## Mus musculus Small nuclear ribonucleoprotein F (Snrpf) (entries 1 to 168 of 337)

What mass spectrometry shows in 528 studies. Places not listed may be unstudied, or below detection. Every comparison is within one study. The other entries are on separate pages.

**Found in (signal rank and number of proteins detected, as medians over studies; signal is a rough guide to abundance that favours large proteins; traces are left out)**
• orthotopic ovarian tumor — rank 96 of 930 (1 study)
• cancer-associated fibroblasts — rank 360 of 5500 (1 study)
• spinal cord macrophages — rank 540 of 8400 (1 study)
• mIMCD-3 cells — rank 470 of 5100 (2 studies, 180 to 770)
• liver-recruited macrophages — rank 510 of 4600 (1 study)
• hepatoma cells — rank 730 of 8600 (1 study)
• preMegE bone marrow progenitors — rank 510 of 4200 (1 study)
• cortical GFP-negative cells — rank 500 of 3900 (2 studies)
• pancreatic cancer cells — rank 670 of 7100 (1 study)
• cecal submucosal edema — rank 370 of 2100 (1 study)
• Hepa 1-6 cells — rank 630 of 6100 (2 studies, 300 to 960)
• small cell lung cancer cells — rank 620 of 5700 (1 study)
• marginal zone B cells — rank 580 of 4900 (1 study)
• microglia — rank 630 of 6000 (9 studies, middle half 450 to 1200)
• splenic marginal zone B cells — rank 580 of 4900 (1 study)
• intestinal epithelial cells — rank 710 of 7300 (1 study)
• CGR8 cells — rank 660 of 6000 (1 study)
• MEF cells — rank 640 of 5100 (1 study)
• kidney medullary cells — rank 590 of 4200 (1 study)
• immortalized bone marrow-derived macrophages — rank 580 of 3900 (4 studies, 550 to 1300)
• spinal cord stem cell cultures — rank 810 of 7700 (1 study)
• lung adenocarcinoma cells — rank 690 of 5500 (1 study)
• hematopoietic progenitor cells — rank 760 of 6600 (1 study)
• preCFU-E bone marrow progenitors — rank 620 of 4400 (1 study)
• neural progenitor cells — rank 650 of 4600 (2 studies, 640 to 670)
• pancreatic epithelial cells — rank 700 of 5400 (1 study)
• pluripotent stem cells — rank 820 of 7000 (1 study)
• Th2 cells — rank 840 of 7100 (1 study)
• CD8+ T cells — rank 810 of 6500 (14 studies, middle half 400 to 1400)
• ovary — rank 830 of 6900 (2 studies, 780 to 880)
• embryonic stem cells — rank 700 of 4900 (25 studies, middle half 520 to 1400)
• splenic red pulp macrophages — rank 810 of 6400 (1 study)
• blood progenitor cells — rank 930 of 8300 (1 study)
• jejunum — rank 790 of 5400 (3 studies, 370 to 2400)
• CD4+ T cells — rank 890 of 6600 (8 studies, middle half 400 to 1100)
• activated splenocytes — rank 790 of 5000 (1 study)
• cardiac outflow tract — rank 880 of 6200 (1 study)
• Neuro-2a cells — rank 820 of 5200 (4 studies, 350 to 1900)
• natural killer cells — rank 770 of 4600 (2 studies, 360 to 1200)
• MutuDC cells — rank 940 of 6400 (1 study)
• posterior presomitic mesoderm — rank 1000 of 7400 (1 study)
• thymus — rank 1000 of 7800 (3 studies, 930 to 2000)
• primary myoblasts — rank 840 of 5000 (2 studies, 540 to 1100)
• dentate gyrus granule cell layer — rank 730 of 3700 (1 study)
• gastruloids — rank 860 of 5000 (1 study)
• bone marrow-derived dendritic cells — rank 700 of 3200 (1 study)
• J774A.1 cells — rank 950 of 5900 (1 study)
• calvarial osteoblasts — rank 860 of 4800 (1 study)
• inhibitory forebrain neurons — rank 760 of 3800 (1 study)
• hippocampal CA pyramidal cell layer — rank 770 of 3800 (1 study)
• activated T cells — rank 600 of 2300 (1 study)
• anterior presomitic mesoderm — rank 1100 of 7500 (1 study)
• cytotoxic T cells — rank 1000 of 6600 (5 studies, 930 to 1900)
• hematopoietic stem cells — rank 920 of 5100 (2 studies, 490 to 1300)
• cortical cultures — rank 670 of 2700 (2 studies, 340 to 990)
• neocortex — rank 940 of 5100 (1 study)
• neural stem cells — rank 850 of 4000 (3 studies, 840 to 1200)
• RIL-175 cells — rank 600 of 1900 (1 study)
• cortical cultures (Mus musculus with Human alphaherpesvirus 1) — rank 890 of 4100 (1 study)
• spleen T cells — rank 810 of 3300 (1 study)
• cerebellum — rank 1100 of 6000 (8 studies, middle half 630 to 1700)
• Hoxb8 progenitor cells — rank 990 of 4800 (1 study)
• somites — rank 1300 of 7500 (1 study)
• Hoxb8-derived macrophages — rank 1100 of 5100 (2 studies, 680 to 1400)
• pancreatic islets — rank 1300 of 7200 (4 studies, 890 to 1700)
• retinal progenitor cells — rank 1000 of 4700 (1 study)
• skin — rank 1100 of 5500 (2 studies, 1100 to 1200)
• pre-B cells — rank 830 of 3000 (2 studies, 270 to 1400)
• BMA3.1A7 cells — rank 1100 of 5500 (1 study)
• oocytes and preimplantation embryos — rank 790 of 2600 (1 study)
• round spermatids — rank 1200 of 6100 (2 studies, 520 to 1900)
• bone marrow pro/pre-B cells — rank 1000 of 4200 (1 study)
• bone marrow-derived macrophages (Mus musculus with Mycobacterium avium) — rank 750 of 2100 (1 study)
• testis — rank 1400 of 7200 (5 studies, 1100 to 2100)
• Ba/F3 cells — rank 1100 of 4900 (3 studies, 940 to 2400)
• prostate — rank 910 of 3100 (2 studies, 870 to 960)
• cochlea — rank 630 of 1500 (1 study)
• morula — rank 950 of 3300 (1 study)
• MIN6 cells — rank 1300 of 5600 (2 studies, 1200 to 1300)
• head — rank 1300 of 5800 (1 study)
• intestinal organoids — rank 1100 of 4600 (3 studies, 980 to 1400)
• naive CD4+ T cells — rank 1000 of 3800 (2 studies)
• BV-2 cells — rank 1100 of 4300 (4 studies, 560 to 2000)
• neuroblastoma tumor — rank 1600 of 8200 (2 studies, 1400 to 1700)
• EpH4 cells — rank 740 of 1800 (1 study)
• retina — rank 1100 of 3800 (10 studies, middle half 920 to 1300)
• leukemia stem cells — rank 1400 of 6100 (2 studies, 840 to 1900)
• C2C12 myotubes — rank 1100 of 3700 (4 studies, 690 to 1700)
• bone marrow neutrophils — rank 1100 of 3700 (2 studies, 380 to 1800)
• cultured microglia — rank 1500 of 7000 (1 study)
• embryonic fibroblasts — rank 1300 of 5300 (24 studies, middle half 690 to 2100)
• colon (Mus musculus with Citrobacter rodentium) — rank 1300 of 4700 (1 study)
• muscle stem cells — rank 1400 of 5900 (2 studies, 1300 to 1500)
• spleen — rank 1600 of 7000 (10 studies, middle half 910 to 3000)
• intestine — rank 1700 of 7600 (3 studies, 1000 to 2500)
• embryonic cerebral cortex — rank 1500 of 6200 (2 studies, 1400 to 1600)
• tendon — rank 1200 of 3600 (1 study)
• rod photoreceptors — rank 640 of 1100 (1 study)
• dorsal root ganglion — rank 1800 of 8800 (2 studies, 1500 to 2200)
• RAW264.7 cells — rank 1400 of 4900 (5 studies, 840 to 2500)
• stomach — rank 1800 of 7700 (3 studies, 1200 to 4700)
• NIH-3T3 cells — rank 1300 of 4300 (7 studies, 790 to 1800)
• back skin — rank 1200 of 3600 (1 study)
• muscle satellite cells — rank 1100 of 2700 (1 study)
• NCU10K cells — rank 1200 of 3600 (1 study)
• γδT17 cells — rank 1600 of 6100 (1 study)
• IMG microglial cells — rank 1800 of 7700 (2 studies, 860 to 2800)
• LSK hematopoietic stem and progenitor cells — rank 820 of 1500 (1 study)
• CT26 cells — rank 970 of 2100 (1 study)
• blastocyst — rank 1400 of 4400 (3 studies, 1300 to 4000)
• lung — rank 1700 of 6500 (10 studies, middle half 1600 to 2400)
• T cells — rank 1700 of 6100 (3 studies, 570 to 2300)
• E0771 cells — rank 1700 of 6000 (1 study)
• femur — rank 1300 of 3700 (2 studies, 720 to 1900)
• cortical neurons — rank 1700 of 5800 (6 studies, 710 to 3200)
• cerebral microvessels — rank 1100 of 2300 (1 study)
• C2C12 myoblasts — rank 910 of 1700 (1 study)
• bronchoalveolar lavage fluid — rank 720 of 1100 (1 study)
• tail tendon — rank 1100 of 2300 (1 study)
• Pfa1 cells — rank 1400 of 4100 (1 study)
• calvaria — rank 1500 of 4600 (1 study)
• neural retina — rank 1800 of 6200 (2 studies, 550 to 3000)
• pelvis — rank 1800 of 6100 (1 study)
• hippocampal neurons — rank 2000 of 8000 (1 study)
• thoracic aorta — rank 1500 of 4400 (2 studies, 580 to 2400)
• B cells — rank 1600 of 4700 (2 studies, 1200 to 1900)
• mast cells — rank 1800 of 6600 (1 study)
• visceral adipose tissue — rank 2100 of 8700 (1 study)
• AML cells — rank 1700 of 5600 (1 study)
• colon — rank 1400 of 3900 (9 studies, middle half 1400 to 1600)
• Hoxb8-derived neutrophils — rank 1500 of 3900 (1 study)
• monocytic MDSCs — rank 1000 of 1900 (1 study)
• Y1 cells — rank 1400 of 3400 (1 study)
• MPC3 cells — rank 1200 of 2500 (1 study)
• epididymal white adipose tissue — rank 1600 of 4400 (3 studies, 1400 to 4000)
• cecum — rank 1500 of 4200 (1 study)
• colon epithelial cells — rank 1500 of 3900 (2 studies, 1000 to 1900)
• naive CD8+ T cells — rank 1600 of 4700 (2 studies, 1500 to 1800)
• mammary tumor cells — rank 1300 of 2800 (2 studies, 830 to 1700)
• pulmonary artery smooth muscle cells — rank 1100 of 2200 (1 study)
• embryo — rank 1800 of 5400 (2 studies, 800 to 2800)
• skeletal muscle — rank 2000 of 6500 (3 studies, 1900 to 2400)
• spleen B cells — rank 1900 of 5900 (2 studies, 1800 to 2000)
• pancreas — rank 2100 of 7400 (2 studies, 2000 to 2200)
• lung tumor — rank 1700 of 5000 (2 studies, 1400 to 2100)
• fibroblasts — rank 2000 of 6400 (2 studies, 1200 to 2700)
• ileum — rank 1900 of 6100 (1 study)
• subcutaneous adipose tissue — rank 2000 of 6200 (2 studies, 1800 to 2100)
• bone marrow-derived macrophages — rank 1500 of 3600 (11 studies, middle half 1200 to 1900)
• forebrain — rank 1100 of 1800 (1 study)
• kidney tubules — rank 2000 of 6100 (2 studies, 1800 to 2200)
• primary neurons — rank 2500 of 9200 (1 study)
• preosteoclasts — rank 2000 of 5600 (1 study)
• forearm bone — rank 2100 of 6400 (1 study)
• GT1-7 cells — rank 1600 of 3700 (1 study)
• forebrain excitatory neurons — rank 1800 of 4700 (1 study)
• small intestine epithelium — rank 1700 of 4200 (2 studies, 1300 to 2200)
• bone marrow — rank 1800 of 4400 (4 studies, 590 to 3800)
• Purkinje cells — rank 1400 of 2600 (1 study)
• osteoclasts — rank 1600 of 3400 (1 study)
• spermatogonia — rank 2300 of 7300 (1 study)
• T-cell blasts — rank 1800 of 4100 (1 study)
• kidney — rank 2100 of 5900 (16 studies, middle half 1700 to 2500)
• CLU177 cells — rank 1800 of 4100 (1 study)
• tenocytes — rank 2200 of 6200 (1 study)
• activated CD4+ T cells — rank 1900 of 4600 (2 studies, 1800 to 2000)
• circle of Willis — rank 1800 of 4000 (1 study)
• spinal cord — rank 1600 of 3500 (3 studies, 1400 to 4200)